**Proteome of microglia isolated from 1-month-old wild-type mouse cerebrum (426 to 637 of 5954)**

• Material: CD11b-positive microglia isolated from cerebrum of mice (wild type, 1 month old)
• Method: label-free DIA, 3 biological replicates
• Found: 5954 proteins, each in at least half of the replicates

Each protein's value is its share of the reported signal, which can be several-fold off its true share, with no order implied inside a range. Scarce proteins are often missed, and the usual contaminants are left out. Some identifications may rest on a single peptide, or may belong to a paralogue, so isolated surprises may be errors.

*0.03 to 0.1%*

| gene | name |
| --- | --- |
| Aars1 | Alanine--tRNA ligase, cytoplasmic |
| Acadm | Medium-chain specific acyl-CoA dehydrogenase, mitochondrial |
| Acads | Short-chain specific acyl-CoA dehydrogenase, mitochondrial |
| Ahcy | Adenosylhomocysteinase |
| Ahcyl1 | S-adenosylhomocysteine hydrolase-like protein 1 |
| Aldh9a1 | 4-trimethylaminobutyraldehyde dehydrogenase |
| Ap2a1 | AP-2 complex subunit alpha-1 |
| Ap2a2 | AP-2 complex subunit alpha-2 |
| Arrb1 | Beta-arrestin-1 |
| Asph | Aspartyl/asparaginyl beta-hydroxylase |
| Atic | Bifunctional purine biosynthesis protein ATIC |
| Atp1b3 | Sodium/potassium-transporting ATPase subunit beta-3 |
| Atp2a2 | Sarcoplasmic/endoplasmic reticulum calcium ATPase 2 |
| Atp5f1d | ATP synthase F(1) complex subunit delta, mitochondrial |
| Atp5me | ATP synthase F(0) complex subunit e, mitochondrial |
| Atp5mf | ATP synthase F(0) complex subunit f, mitochondrial |
| Atp5pd | ATP synthase peripheral stalk subunit d, mitochondrial |
| B2m | Beta-2-microglobulin |
| Blvra | Biliverdin reductase A |
| Brk1 | Protein BRICK1 |
| Camk1 | Calcium/calmodulin-dependent protein kinase type 1 |
| Cbr1 | Carbonyl reductase [NADPH] 1 |
| Cct2 | T-complex protein 1 subunit beta |
| Cct4 | T-complex protein 1 subunit delta |
| Cct5 | T-complex protein 1 subunit epsilon |
| Cct7 | T-complex protein 1 subunit eta |
| Cd68 | Macrosialin |
| Clic6 | Chloride intracellular channel protein 6 |
| Csf1r | Macrophage colony-stimulating factor 1 receptor |
| Ctss | Cathepsin S |
| Cx3cr1 | CX3C chemokine receptor 1 |
| Cyb5a | Cytochrome b5 |
| Dars1 | Aspartate--tRNA ligase, cytoplasmic |
| Dbi | Acyl-CoA-binding protein |
| Dctn2 | Dynactin subunit 2 |
| Ddah2 | Putative hydrolase DDAH2 |
| Ddx39b | Spliceosome RNA helicase Ddx39b |
| Ddx5 | Probable ATP-dependent RNA helicase DDX5 |
| Dlst | Dihydrolipoyllysine-residue succinyltransferase component of 2-oxoglutarate dehydrogenase complex, mitochondrial |
| Dpysl4 | Dihydropyrimidinase-related protein 4 |
| Dynll1 | Dynein light chain 1, cytoplasmic |
| Eif2s1 | Eukaryotic translation initiation factor 2 subunit 1 |
| Etfa | Electron transfer flavoprotein subunit alpha, mitochondrial |
| Fcgr2 | Low affinity immunoglobulin gamma Fc region receptor II |
| Fmnl1 | Formin-like protein 1 |
| Gdi1 | Rab GDP dissociation inhibitor alpha |
| Git2 | ARF GTPase-activating protein GIT2 |
| Glo1 | Lactoylglutathione lyase |
| Gmfb | Glia maturation factor beta |
| Gmfg | Glia maturation factor gamma |
| Gna13 | Guanine nucleotide-binding protein subunit alpha-13 |
| Gng2 | Guanine nucleotide-binding protein G(I)/G(S)/G(O) subunit gamma-2 |
| Got2 | Aspartate aminotransferase, mitochondrial |
| Grb2 | Growth factor receptor-bound protein 2 |
| Gsto1 | Glutathione S-transferase omega-1 |
| H1-1 | Histone H1.1 |
| Hdgf | Hepatoma-derived growth factor |
| Hmox2 | Heme oxygenase 2 |
| Hnrnpm | Heterogeneous nuclear ribonucleoprotein M |
| Hsd17b10 | 3-hydroxyacyl-CoA dehydrogenase type-2 |
| Hspa9 | Stress-70 protein, mitochondrial |
| Irak1 | Interleukin-1 receptor-associated kinase 1 |
| Itgav | Integrin alpha-V |
| Itgb5 | Integrin beta-5 |
| Khsrp | Far upstream element-binding protein 2 |
| Lgals9 | Galectin-9 |
| Lims1 | LIM and senescent cell antigen-like-containing domain protein 1 |
| Map2k1 | Dual specificity mitogen-activated protein kinase kinase 1 |
| Mbnl1 | Muscleblind-like protein 1 |
| Mog | Myelin-oligodendrocyte glycoprotein |
| Mtarc2 | Mitochondrial amidoxime reducing component 2 |
| Mtdh | Protein LYRIC |
| Mterf2 | Transcription termination factor 2, mitochondrial |
| Mtfmt | Methionyl-tRNA formyltransferase, mitochondrial |
| Mtpn | Myotrophin |
| Myh9 | Myosin-9 |
| Nap1l4 | Nucleosome assembly protein 1-like 4 |
| Napa | Alpha-soluble NSF attachment protein |
| Naxe | NAD(P)H-hydrate epimerase |
| Ncf2 | Neutrophil cytosol factor 2 |
| Ndufa13 | NADH dehydrogenase [ubiquinone] 1 alpha subcomplex subunit 13 |
| Ndufa4 | Cytochrome c oxidase subunit NDUFA4 |
| Ndufs1 | NADH-ubiquinone oxidoreductase 75 kDa subunit, mitochondrial |
| Nisch | Nischarin |
| Npc2 | NPC intracellular cholesterol transporter 2 |
| Nup85 | Nuclear pore complex protein Nup85 |
| Nutf2 | Nuclear transport factor 2 |
| Otulinl | Inactive ubiquitin thioesterase OTULINL |
| P2rx7 | P2X purinoceptor 7 |
| Pa2g4 | Proliferation-associated protein 2G4 |
| Pabpc1 | Polyadenylate-binding protein 1 |
| Pak1 | Serine/threonine-protein kinase PAK 1 |
| Pak2 | Serine/threonine-protein kinase PAK 2 |
| Pald1 | Paladin |
| Pdcd6ip | Programmed cell death 6-interacting protein |
| Pdia4 | Protein disulfide-isomerase A4 |
| Phb2 | Prohibitin-2 |
| Phyhd1 | Phytanoyl-CoA dioxygenase domain-containing protein 1 |
| Pitpnb | Phosphatidylinositol transfer protein beta isoform |
| Plcg2 | 1-phosphatidylinositol 4,5-bisphosphate phosphodiesterase gamma-2 |
| Pmm2 | Phosphomannomutase 2 |
| Ppt1 | Palmitoyl-protein thioesterase 1 |
| Prdx3 | Thioredoxin-dependent peroxide reductase, mitochondrial |
| Prkar1a | cAMP-dependent protein kinase type I-alpha regulatory subunit |
| Psma1 | Proteasome subunit alpha type-1 |
| Psma3 | Proteasome subunit alpha type-3 |
| Psma4 | Proteasome subunit alpha type-4 |
| Psma5 | Proteasome subunit alpha type-5 |
| Psmb10 | Proteasome subunit beta type-10 |
| Psmb2 | Proteasome subunit beta type-2 |
| Ptgr2 | Prostaglandin reductase 2 |
| Ptpa | Serine/threonine-protein phosphatase 2A activator |
| Rab14 | Ras-related protein Rab-14 |
| Rab2a | Ras-related protein Rab-2A |
| Rbbp4 | Histone-binding protein RBBP4 |
| Rbbp9 | Serine hydrolase RBBP9 |
| Rnh1 | Ribonuclease inhibitor |
| Rpl15 | Large ribosomal subunit protein eL15 |
| Rpl17 | Large ribosomal subunit protein uL22 |
| Rpl18a | Large ribosomal subunit protein eL20 |
| Rpl3 | Large ribosomal subunit protein uL3 |
| Rpl4 | Large ribosomal subunit protein uL4 |
| Rpl9 | Large ribosomal subunit protein uL6 |
| Rpn2 | Dolichyl-diphosphooligosaccharide--protein glycosyltransferase subunit 2 |
| Rps11 | Small ribosomal subunit protein uS17 |
| Rps13 | Small ribosomal subunit protein uS15 |
| Rps17 | Small ribosomal subunit protein eS17 |
| Rps21 | Small ribosomal subunit protein eS21 |
| Rps28 | Small ribosomal subunit protein eS28 |
| Rps4x | Small ribosomal subunit protein eS4 |
| Rps6 | Small ribosomal subunit protein eS6 |
| Rps8 | Small ribosomal subunit protein eS8 |
| Sdhb | Succinate dehydrogenase [ubiquinone] iron-sulfur subunit, mitochondrial |
| Serbp1 | SERPINE1 mRNA-binding protein 1 |
| Sfn | 14-3-3 protein sigma |
| Sh3bp1 | SH3 domain-binding protein 1 |
| Sirt2 | NAD-dependent protein deacetylase sirtuin-2 |
| Slc12a9 | Solute carrier family 12 member 9 |
| Slc25a11 | Mitochondrial 2-oxoglutarate/malate carrier protein |
| Snd1 | Staphylococcal nuclease domain-containing protein 1 |
| Srsf1 | Serine/arginine-rich splicing factor 1 |
| Srsf4 | Serine/arginine-rich splicing factor 4 |
| Ssr1 | Translocon-associated protein subunit alpha |
| Sting1 | Stimulator of interferon genes protein |
| Stt3a | Dolichyl-diphosphooligosaccharide--protein glycosyltransferase subunit STT3A |
| Sumo2 | Small ubiquitin-related modifier 2 |
| Syngr1 | Synaptogyrin-1 |
| Tpd52l2 | Tumor protein D54 |
| Trim28 | Transcription intermediary factor 1-beta |
| Tsn | Translin |
| Tufm | Elongation factor Tu, mitochondrial |
| Uap1l1 | UDP-N-acetylhexosamine pyrophosphorylase-like protein 1 |
| Ube2d3 | Ubiquitin-conjugating enzyme E2 D3 |
| Ube2i | SUMO-conjugating enzyme UBC9 |
| Uqcrc2 | Cytochrome b-c1 complex subunit 2, mitochondrial |
| Usp5 | Ubiquitin carboxyl-terminal hydrolase 5 |
| Vapb | Vesicle-associated membrane protein-associated protein B |
| Vasp | Vasodilator-stimulated phosphoprotein |
| Vim | Vimentin |
| Vps26a | Vacuolar protein sorting-associated protein 26A |
| Vps29 | Vacuolar protein sorting-associated protein 29 |
| Yes1 | Tyrosine-protein kinase Yes |

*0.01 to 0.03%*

| gene | protein name |
| --- | --- |
| Aldh2 | Aldehyde dehydrogenase, mitochondrial |
| Aldh3a2 | Aldehyde dehydrogenase family 3 member A2 |
| Aldh6a1 | Methylmalonate-semialdehyde/malonate-semialdehyde dehydrogenase [acylating], mitochondrial |
| Ap2b1 | AP-2 complex subunit beta |
| Arf4 | ADP-ribosylation factor 4 |
| Atp5mj | ATP synthase F(0) complex subunit j, mitochondrial |
| Atp6v1a | V-type proton ATPase catalytic subunit A |
| Camk2d | Calcium/calmodulin-dependent protein kinase type II subunit delta |
| Cyc1 | Cytochrome c1, heme protein, mitochondrial |
| Daglb | Diacylglycerol lipase-beta |
| Ddost | Dolichyl-diphosphooligosaccharide--protein glycosyltransferase 48 kDa subunit |
| Dek | Protein DEK |
| Dnm3 | Dynamin-3 |
| Eno3 | Beta-enolase |
| Epb41l3 | Band 4.1-like protein 3 |
| Eppk1 | Epiplakin |
| Fgd2 | FYVE, RhoGEF and PH domain-containing protein 2 |
| Fubp1 | Far upstream element-binding protein 1 |
| Ganab | Neutral alpha-glucosidase AB |
| H3-5/H3-3a | Histone H3.3C |
| Hck | Tyrosine-protein kinase HCK |
| Hras | GTPase HRas |
| Ipo5 | Importin-5 |
| Ldb1 | LIM domain-binding protein 1 |
| Lsp1 | Lymphocyte-specific protein 1 |
| Ndufa10 | NADH dehydrogenase [ubiquinone] 1 alpha subcomplex subunit 10, mitochondrial |
| Nek7 | Serine/threonine-protein kinase Nek7 |
| Nras | GTPase NRas |
| Pepd | Xaa-Pro dipeptidase |
| Plxnb2 | Plexin-B2 |
| Prep | Prolyl endopeptidase |
| Psmc3 | 26S proteasome regulatory subunit 6A |
| Psmc5 | 26S proteasome regulatory subunit 8 |
| Psmd14 | 26S proteasome non-ATPase regulatory subunit 14 |
| Rab18 | Ras-related protein Rab-18 |
| Rab6b | Ras-related protein Rab-6B |
| Renbp | N-acylglucosamine 2-epimerase |
| Rpl23 | Large ribosomal subunit protein uL14 |
| Rps6ka1 | Ribosomal protein S6 kinase alpha-1 |
| Snrnp70 | U1 small nuclear ribonucleoprotein 70 kDa |
| Snrpd2 | Small nuclear ribonucleoprotein Sm D2 |
| Snx5 | Sorting nexin-5 |
| Spcs1 | Signal peptidase complex subunit 1 |
| Sucla2 | Succinate--CoA ligase [ADP-forming] subunit beta, mitochondrial |
| Tecr | Very-long-chain enoyl-CoA reductase |
| U2af2 | Splicing factor U2AF 65 kDa subunit |
| Ube2l3 | Ubiquitin-conjugating enzyme E2 L3 |
| Vars1 | Valine--tRNA ligase |
| Vta1 | Vacuolar protein sorting-associated protein VTA1 homolog |
| Wars1 | Tryptophan--tRNA ligase, cytoplasmic |